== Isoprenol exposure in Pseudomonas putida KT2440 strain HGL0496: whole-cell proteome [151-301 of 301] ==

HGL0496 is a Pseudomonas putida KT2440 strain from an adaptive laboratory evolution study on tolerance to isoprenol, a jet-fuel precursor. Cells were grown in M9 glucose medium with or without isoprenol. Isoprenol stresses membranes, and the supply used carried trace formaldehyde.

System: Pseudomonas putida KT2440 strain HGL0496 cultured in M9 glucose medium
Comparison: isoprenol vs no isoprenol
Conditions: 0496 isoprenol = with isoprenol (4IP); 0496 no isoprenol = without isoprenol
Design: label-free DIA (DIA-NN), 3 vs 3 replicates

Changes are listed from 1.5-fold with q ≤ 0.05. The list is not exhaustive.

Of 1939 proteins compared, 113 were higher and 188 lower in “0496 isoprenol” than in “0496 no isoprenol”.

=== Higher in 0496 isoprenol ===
{"gene_name": "idh", "accession": "Q88FS1", "protein": "Isocitrate dehydrogenase [NADP]", "fold_change": "1.9x", "q": "1e-05"}
{"gene_name": "gntP", "accession": "Q88HE3", "protein": "", "fold_change": "1.9x", "q": 0.002}
{"gene_name": "algC", "accession": "Q88C93", "protein": "Phosphomannomutase/phosphoglucomutase", "fold_change": "1.9x", "q": 0.02}
{"gene_name": "lon-1", "accession": "Q88MX5", "protein": "", "fold_change": "1.9x", "q": 0.01}
{"gene_name": "hmp", "accession": "Q88PP0", "protein": "Flavohemoprotein", "fold_change": "1.9x", "q": 0.04}
{"gene_name": "glmU", "accession": "Q88BX6", "protein": "Bifunctional protein GlmU", "fold_change": "1.9x", "q": 0.02}
{"gene_name": "queA", "accession": "Q88PL8", "protein": "S-adenosylmethionine:tRNA ribosyltransferase-isomerase", "fold_change": "1.9x", "q": 0.04}
{"gene_name": "bioB", "accession": "Q88QX2", "protein": "Biotin synthase", "fold_change": "1.9x", "q": 0.005}
{"gene_name": "PP_2217", "accession": "Q88KS2", "protein": "enoyl-CoA hydratase", "fold_change": "1.9x", "q": 0.001}
{"gene_name": "phoU", "accession": "Q88C58", "protein": "Phosphate-specific transport system accessory protein PhoU", "fold_change": "1.8x", "q": 0.002}
{"gene_name": "yhgF", "accession": "Q88R88", "protein": "Transcriptional accessory protein", "fold_change": "1.8x", "q": 0.002}
{"gene_name": "sbcC", "accession": "Q88LB1", "protein": "Nuclease SbcCD subunit C", "fold_change": "1.8x", "q": 0.03}
{"gene_name": "nfnB", "accession": "Q88K59", "protein": "6,7-dihydropteridine reductase", "fold_change": "1.8x", "q": 0.01}
{"gene_name": "apt", "accession": "Q88F33", "protein": "Adenine phosphoribosyltransferase", "fold_change": "1.8x", "q": 0.005}
{"gene_name": "PP_2827", "accession": "Q88J22", "protein": "Alcohol dehydrogenase, zinc-containing", "fold_change": "1.8x", "q": 0.0002}
{"gene_name": "htpG", "accession": "Q88FB9", "protein": "Chaperone protein HtpG", "fold_change": "1.7x", "q": "1e-05"}
{"gene_name": "putA", "accession": "Q88D80", "protein": "Bifunctional protein PutA", "fold_change": "1.7x", "q": 0.0005}
{"gene_name": "PP_5378", "accession": "Q88C05", "protein": "Metal-binding protein", "fold_change": "1.7x", "q": 0.008}
{"gene_name": "PP_4563", "accession": "Q88EA3", "protein": "S1 motif domain-containing protein", "fold_change": "1.7x", "q": 0.03}
{"gene_name": "PP_1487", "accession": "Q88MT1", "protein": "Tellurite resistance TerB family protein", "fold_change": "1.6x", "q": 0.01}
{"gene_name": "slyB", "accession": "Q88NS3", "protein": "Outer membrane lipoprotein", "fold_change": "1.6x", "q": 0.02}
{"gene_name": "ompR", "accession": "Q88R87", "protein": "DNA-binding dual transcriptional regulator OmpR", "fold_change": "1.6x", "q": 0.01}
{"gene_name": "glnK", "accession": "Q88CE7", "protein": "Activator of NRII(GlnL/NtrB) phosphatase", "fold_change": "1.6x", "q": 0.001}
{"gene_name": "PP_1157", "accession": "Q877U6", "protein": "Acetolactate synthase", "fold_change": "1.6x", "q": 0.0003}
{"gene_name": "erpA", "accession": "Q88QQ5", "protein": "Iron-sulfur cluster insertion protein ErpA", "fold_change": "1.6x", "q": 0.04}
{"gene_name": "davA", "accession": "Q88QV2", "protein": "5-aminopentanamidase", "fold_change": "1.6x", "q": 0.001}
{"gene_name": "iscS", "accession": "Q88PK8", "protein": "Cysteine desulfurase IscS", "fold_change": "1.6x", "q": "8e-05"}
{"gene_name": "hflD", "accession": "Q88FR8", "protein": "High frequency lysogenization protein HflD homolog", "fold_change": "1.6x", "q": 0.01}
{"gene_name": "mmsB", "accession": "Q88E02", "protein": "3-hydroxyisobutyrate dehydrogenase", "fold_change": "1.6x", "q": 0.008}
{"gene_name": "corC", "accession": "Q88DN5", "protein": "Magnesium and cobalt efflux protein CorC", "fold_change": "1.6x", "q": 0.01}
{"gene_name": "nfuA", "accession": "Q88KB2", "protein": "Fe/S biogenesis protein NfuA", "fold_change": "1.6x", "q": 0.003}
{"gene_name": "thiI", "accession": "Q88CY4", "protein": "tRNA sulfurtransferase", "fold_change": "1.6x", "q": 0.05}
{"gene_name": "yejF", "accession": "Q88FE7", "protein": "ABC-type dipeptide transporter", "fold_change": "1.6x", "q": 0.03}
{"gene_name": "msrC", "accession": "Q88LQ2", "protein": "Free methionine-(R)-sulfoxide reductase", "fold_change": "1.5x", "q": 0.008}
{"gene_name": "ndh", "accession": "Q88Q70", "protein": "NADH dehydrogenase", "fold_change": "1.5x", "q": 0.0009}
{"gene_name": "aguA", "accession": "Q88R68", "protein": "Agmatine deiminase", "fold_change": "1.5x", "q": 0.04}
{"gene_name": "coaBC", "accession": "Q88C96", "protein": "", "fold_change": "1.5x", "q": 0.003}
{"gene_name": "PP_0368", "accession": "Q88QW6", "protein": "3-methylmercaptopropionyl-CoA dehydrogenase", "fold_change": "1.5x", "q": 0.002}

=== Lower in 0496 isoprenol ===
{"gene": "PP_3663", "accession": "Q88GQ5", "protein": "diguanylate cyclase", "fold_change": "3.3x", "q": 0.02}
{"gene": "mcpS", "accession": "Q88E10", "protein": "Methyl-accepting chemotaxis protein McpS", "fold_change": "3.3x", "q": 0.01}
{"gene": "PP_4054", "accession": "Q88FN5", "protein": "DUF2934 domain-containing protein", "fold_change": "3.2x", "q": 0.002}
{"gene": "arcB", "accession": "Q88P53", "protein": "Ornithine carbamoyltransferase, catabolic", "fold_change": "3.2x", "q": "5e-06"}
{"gene": "ccoN-II", "accession": "Q88F44", "protein": "cytochrome-c oxidase", "fold_change": "3.2x", "q": 0.04}
{"gene": "PP_3431", "accession": "Q88HC9", "protein": "ThiJ/PfpI family protein", "fold_change": "3.1x", "q": 0.006}
{"gene": "cusF", "accession": "Q88BZ5", "protein": "Probable exported copper efflux protein", "fold_change": "3.1x", "q": 0.05}
{"gene": "PP_1523", "accession": "Q88MP7", "protein": "Uncharacterized protein", "fold_change": "3.1x", "q": 0.004}
{"gene": "petB", "accession": "Q88N94", "protein": "Cytochrome b", "fold_change": "3.1x", "q": 0.0003}
{"gene": "acsA1", "accession": "Q88EH6", "protein": "Acetyl-coenzyme A synthetase 1", "fold_change": "3.1x", "q": "9e-07"}
{"gene": "dctA", "accession": "Q88NL9", "protein": "C4-dicarboxylate transport protein", "fold_change": "3x", "q": 0.001}
{"gene": "PP_2277", "accession": "Q88KL3", "protein": "Uncharacterized protein", "fold_change": "3x", "q": 0.0007}
{"gene": "PP_5324", "accession": "Q88C59", "protein": "Response regulator", "fold_change": "3x", "q": 0.0003}
{"gene": "gcvT-I", "accession": "Q88P67", "protein": "aminomethyltransferase", "fold_change": "2.9x", "q": 0.0004}
{"gene": "PP_1927", "accession": "Q88LK4", "protein": "NADPH-dependent FMN reductase ArsH", "fold_change": "2.9x", "q": 0.03}
{"gene": "PP_2121", "accession": "Q88L16", "protein": "Lipoprotein", "fold_change": "2.8x", "q": 0.02}
{"gene": "PP_0858", "accession": "Q88PJ2", "protein": "Methionine/glutamine aminotransferase", "fold_change": "2.7x", "q": 0.002}
{"gene": "petA", "accession": "Q88N95", "protein": "Ubiquinol-cytochrome c reductase iron-sulfur subunit", "fold_change": "2.7x", "q": 0.0001}
{"gene": "gcvP2", "accession": "Q88CI9", "protein": "Glycine dehydrogenase (decarboxylating) 2", "fold_change": "2.7x", "q": 0.02}
{"gene": "ccmE", "accession": "Q88EX9", "protein": "Cytochrome c-type biogenesis protein CcmE", "fold_change": "2.7x", "q": 0.02}
{"gene": "fliC", "accession": "Q88ES5", "protein": "Flagellin", "fold_change": "2.6x", "q": "5e-06"}
{"gene": "PP_0215", "accession": "Q88RB8", "protein": "Response regulator", "fold_change": "2.6x", "q": 0.004}
{"gene": "PP_3174", "accession": "Q88I28", "protein": "Oxidoreductase", "fold_change": "2.6x", "q": 0.02}
{"gene": "PP_2310", "accession": "Q88KI0", "protein": "Methyl-accepting chemotaxis transducer", "fold_change": "2.6x", "q": 0.0001}
{"gene": "hyuC", "accession": "Q88FQ3", "protein": "N-carbamoyl-beta-alanine amidohydrolase/allantoine amidohydrolase 2", "fold_change": "2.6x", "q": 0.0003}
{"gene": "mcpA", "accession": "Q88KP1", "protein": "Methyl-accepting chemotaxis protein McpA", "fold_change": "2.5x", "q": 0.01}
{"gene": "PP_0541", "accession": "Q88QF3", "protein": "Acetyltransferase, GNAT family", "fold_change": "2.5x", "q": 0.001}
{"gene": "dps", "accession": "Q88NJ7", "protein": "DNA-binding stress protein", "fold_change": "2.5x", "q": 0.0003}
{"gene": "PP_4377", "accession": "Q88ES6", "protein": "Flagellin FlaG", "fold_change": "2.5x", "q": 0.005}
{"gene": "rpoS", "accession": "Q88ME8", "protein": "RNA polymerase sigma factor RpoS", "fold_change": "2.5x", "q": 0.002}
{"gene": "PP_1291", "accession": "Q88NC1", "protein": "PhoH family protein", "fold_change": "2.4x", "q": 0.001}
{"gene": "PP_0091", "accession": "Q88RN8", "protein": "Lipoprotein", "fold_change": "2.4x", "q": 0.008}
{"gene": "regA", "accession": "Q88PG2", "protein": "Photosynthetic apparatus regulatory protein RegA", "fold_change": "2.4x", "q": 0.0003}
{"gene": "pcaB", "accession": "Q88N37", "protein": "3-carboxy-cis,cis-muconate cycloisomerase", "fold_change": "2.4x", "q": 0.002}
{"gene": "yheS", "accession": "Q88RD6", "protein": "Probable ATP-binding protein YheS", "fold_change": "2.4x", "q": 0.002}
{"gene": "pcaR", "accession": "Q88N41", "protein": "Transcription regulatory protein (Pca regulon)", "fold_change": "2.4x", "q": 0.002}
{"gene": "PP_2380", "accession": "Q88KB0", "protein": "Transporter", "fold_change": "2.4x", "q": 0.001}
{"gene": "acnA", "accession": "Q88L24", "protein": "", "fold_change": "2.4x", "q": 0.01}
{"gene": "dsbG", "accession": "Q88F62", "protein": "Thiol:disulfide interchange protein", "fold_change": "2.3x", "q": 0.02}
{"gene": "PP_2036", "accession": "Q88L99", "protein": "4-hydroxy-tetrahydrodipicolinate synthase", "fold_change": "2.3x", "q": 0.001}
{"gene": "arcD", "accession": "Q88P51", "protein": "", "fold_change": "2.3x", "q": 0.03}
{"gene": "aspC", "accession": "Q88GK0", "protein": "", "fold_change": "2.2x", "q": 0.04}
{"gene": "PP_3904", "accession": "Q88G22", "protein": "Uncharacterized protein", "fold_change": "2.2x", "q": "4e-05"}
{"gene": "PP_3288", "accession": "Q88HR5", "protein": "Universal stress protein family", "fold_change": "2.2x", "q": 0.0001}
{"gene": "smc", "accession": "Q88F23", "protein": "Chromosome partition protein Smc", "fold_change": "2.2x", "q": 0.02}
{"gene": "gtsB", "accession": "Q88P37", "protein": "Mannose/glucose ABC transporter, permease protein", "fold_change": "2.2x", "q": 0.0003}
{"gene": "speA", "accession": "Q88QC7", "protein": "Biosynthetic arginine decarboxylase", "fold_change": "2.2x", "q": 0.001}
{"gene": "phaA", "accession": "Q88D25", "protein": "Poly(3-hydroxyalkanoate) polymerase 1", "fold_change": "2.2x", "q": 0.002}
{"gene": "PP_0769", "accession": "Q88PS9", "protein": "histidine kinase", "fold_change": "2.2x", "q": 0.001}
{"gene": "cheA", "accession": "Q88EW4", "protein": "Chemotaxis protein CheA", "fold_change": "2.1x", "q": "8e-05"}
{"gene": "yihS", "accession": "Q88P39", "protein": "Aldose-ketose isomerase", "fold_change": "2.1x", "q": 0.01}
{"gene": "PP_1726", "accession": "Q88M48", "protein": "ABC transporter, periplasmic binding protein", "fold_change": "2.1x", "q": 0.0008}
{"gene": "chrR", "accession": "Q88FF8", "protein": "Quinone reductase", "fold_change": "2.1x", "q": 0.01}
{"gene": "fdoH", "accession": "Q88QK1", "protein": "Formate dehydrogenase iron-sulfur subunit", "fold_change": "2.1x", "q": 0.008}
{"gene": "cioA", "accession": "Q88E17", "protein": "Ubiquinol oxidase subunit I, cyanide insensitive", "fold_change": "2.1x", "q": 0.01}
{"gene": "PP_1104", "accession": "Q88NV0", "protein": "AotO-related protein", "fold_change": "2x", "q": 0.03}
{"gene": "cysP", "accession": "Q88CK9", "protein": "", "fold_change": "2x", "q": 0.02}
{"gene": "aldB-I", "accession": "Q88QE9", "protein": "Aldehyde dehydrogenase", "fold_change": "2x", "q": "1e-05"}
{"gene": "ydcP", "accession": "Q88H64", "protein": "Peptidase", "fold_change": "2x", "q": 0.008}
{"gene": "PP_4308", "accession": "Q88EZ2", "protein": "Transcriptional regulator, AsnC family", "fold_change": "2x", "q": 0.04}
{"gene": "rmlC", "accession": "Q88LZ4", "protein": "", "fold_change": "2x", "q": 0.001}
{"gene": "dppD", "accession": "Q88PH1", "protein": "ABC-type dipeptide transporter", "fold_change": "2x", "q": 0.0003}
{"gene": "PP_5392", "accession": "Q88BZ1", "protein": "Beta-propeller fold lactonase family protein", "fold_change": "2x", "q": 0.0002}
{"gene": "PP_5395", "accession": "Q88BY9", "protein": "N(4)-bis(aminopropyl)spermidine synthase C-terminal domain-containing protein", "fold_change": "2x", "q": 0.01}
{"gene": "yeaG", "accession": "Q88QU0", "protein": "Protein kinase", "fold_change": "2x", "q": 0.0002}
{"gene": "PP_0763", "accession": "Q88PT5", "protein": "Medium-chain-fatty-acid CoA ligase", "fold_change": "1.9x", "q": "1e-05"}
{"gene": "PP_0370", "accession": "Q88QW4", "protein": "3-methylmercaptopropionyl-CoA dehydrogenase", "fold_change": "1.9x", "q": 0.008}
{"gene": "cheB1", "accession": "Q88EW5", "protein": "Protein-glutamate methylesterase/protein-glutamine glutaminase of group 1 operon", "fold_change": "1.9x", "q": 0.003}
{"gene": "motB", "accession": "Q88DC3", "protein": "Flagellar motor rotation protein", "fold_change": "1.9x", "q": 0.01}
{"gene": "PP_0584", "accession": "Q88QB0", "protein": "Methyl-accepting chemotaxis transducer", "fold_change": "1.9x", "q": 0.02}
{"gene": "ycgR", "accession": "Q88EQ6", "protein": "Flagellar brake protein YcgR", "fold_change": "1.9x", "q": 0.001}
{"gene": "PP_4319", "accession": "Q88EY2", "protein": "Lipoprotein", "fold_change": "1.9x", "q": 0.01}
{"gene": "mcpG", "accession": "Q88N45", "protein": "Methyl-accepting chemotaxis protein McpG", "fold_change": "1.9x", "q": 0.03}
{"gene": "PP_2233", "accession": "Q88KQ7", "protein": "Hydrolase, isochorismatase family", "fold_change": "1.9x", "q": 0.001}
{"gene": "kguT", "accession": "Q88HI0", "protein": "2-ketogluconate transporter, putative", "fold_change": "1.9x", "q": 0.04}
{"gene": "cysA", "accession": "Q88CL2", "protein": "Sulfate/thiosulfate import ATP-binding protein CysA", "fold_change": "1.9x", "q": 0.005}
{"gene": "paxB", "accession": "Q88RG3", "protein": "Toxin secretion ATP-binding protein", "fold_change": "1.8x", "q": 0.03}
{"gene": "gtsD", "accession": "Q88P35", "protein": "Mannose/glucose ABC transporter-ATP binding subunit", "fold_change": "1.8x", "q": "2e-05"}
{"gene": "gtsC", "accession": "Q88P36", "protein": "Mannose/glucose ABC transporter, permease protein", "fold_change": "1.8x", "q": 0.02}
{"gene": "mmsA-I", "accession": "Q88Q97", "protein": "methylmalonate-semialdehyde dehydrogenase (CoA acylating)", "fold_change": "1.8x", "q": 0.009}
{"gene": "oprD", "accession": "Q88NK1", "protein": "Basic-amino-acid specific porin OprD", "fold_change": "1.8x", "q": "9e-06"}
{"gene": "PP_1056", "accession": "Q88NZ7", "protein": "Iron-chelator utilization protein", "fold_change": "1.8x", "q": 0.02}
{"gene": "PP_0165", "accession": "Q88RG5", "protein": "GGDEF domain protein", "fold_change": "1.8x", "q": 0.009}
{"gene": "adk", "accession": "P0A136", "protein": "Adenylate kinase", "fold_change": "1.8x", "q": "1e-05"}
{"gene": "icd", "accession": "Q88FS2", "protein": "Isocitrate dehydrogenase [NADP]", "fold_change": "1.8x", "q": "4e-05"}
{"gene": "PP_2161", "accession": "Q88KX8", "protein": "Chromosome partitioning protein ParA", "fold_change": "1.7x", "q": 0.02}
{"gene": "livF-II", "accession": "Q88DG2", "protein": "High-affinity branched-chain amino acid transport ATP-binding protein", "fold_change": "1.7x", "q": 0.02}
{"gene": "dapF", "accession": "Q88CF3", "protein": "Diaminopimelate epimerase", "fold_change": "1.7x", "q": 0.02}
{"gene": "PP_0859", "accession": "Q88PJ1", "protein": "Omega-amidase YafV", "fold_change": "1.7x", "q": 0.02}
{"gene": "cheZ", "accession": "Q88EW3", "protein": "Protein phosphatase CheZ", "fold_change": "1.7x", "q": 0.007}
{"gene": "PP_1832", "accession": "Q88LU5", "protein": "Oxidase", "fold_change": "1.7x", "q": 0.04}
{"gene": "PP_2379", "accession": "Q88KB1", "protein": "Cytochrome oxidase biogenesis protein", "fold_change": "1.7x", "q": 0.02}
{"gene": "lldD", "accession": "Q88DT3", "protein": "L-lactate dehydrogenase", "fold_change": "1.7x", "q": 0.007}
{"gene": "PP_4950", "accession": "Q88D77", "protein": "Metalloprotease TldD/E C-terminal domain-containing protein", "fold_change": "1.6x", "q": 0.01}
{"gene": "PP_1113", "accession": "Q88NU1", "protein": "cysteine synthase", "fold_change": "1.6x", "q": 0.007}
{"gene": "maeB", "accession": "Q88CU5", "protein": "NADP-dependent malic enzyme", "fold_change": "1.6x", "q": "2e-05"}
{"gene": "trpE", "accession": "Q88QS1", "protein": "Anthranilate synthase component 1", "fold_change": "1.6x", "q": 0.002}
{"gene": "braG", "accession": "Q88NR8", "protein": "", "fold_change": "1.6x", "q": 0.002}
{"gene": "glgP", "accession": "Q88CY8", "protein": "Alpha-1,4 glucan phosphorylase", "fold_change": "1.6x", "q": 0.02}
{"gene": "dppA-II", "accession": "Q88PG6", "protein": "Dipeptide ABC transporter-periplasmic binding protein", "fold_change": "1.6x", "q": 0.01}
{"gene": "PP_1143", "accession": "Q88NR2", "protein": "3-hydroxyisobutyrate dehydrogenase family protein", "fold_change": "1.6x", "q": 0.01}
{"gene": "dksA", "accession": "Q88DX5", "protein": "RNA polymerase-binding transcription factor DksA", "fold_change": "1.6x", "q": 0.0003}
{"gene": "PP_2422", "accession": "Q88K69", "protein": "Carboxymuconolactone decarboxylase-like domain-containing protein", "fold_change": "1.6x", "q": 0.02}
{"gene": "cspA-I", "accession": "Q88MP8", "protein": "Major cold shock protein", "fold_change": "1.6x", "q": 0.03}
{"gene": "ccmF", "accession": "Q88EY0", "protein": "Holocytochrome c synthetase", "fold_change": "1.6x", "q": 0.02}
{"gene": "PP_1111", "accession": "Q88NU3", "protein": "Synthetase", "fold_change": "1.6x", "q": 0.05}
{"gene": "nrdB", "accession": "Q88NN0", "protein": "Ribonucleoside-diphosphate reductase subunit beta", "fold_change": "1.6x", "q": 0.0001}
{"gene": "PP_0235", "accession": "Q88R98", "protein": "Peroxidase", "fold_change": "1.6x", "q": 0.0004}
{"gene": "PP_1488", "accession": "Q88MT0", "protein": "Methyl-accepting chemotaxis transducer", "fold_change": "1.6x", "q": 0.04}
{"gene": "gmk", "accession": "Q88C87", "protein": "Guanylate kinase", "fold_change": "1.5x", "q": 0.02}
{"gene": "PP_1646", "accession": "Q88MC7", "protein": "Thioredoxin", "fold_change": "1.5x", "q": 0.01}
{"gene": "ppc", "accession": "Q88MR4", "protein": "Phosphoenolpyruvate carboxylase", "fold_change": "1.5x", "q": 0.008}
{"gene": "ihfA", "accession": "P0A126", "protein": "Integration host factor subunit alpha", "fold_change": "1.5x", "q": 0.02}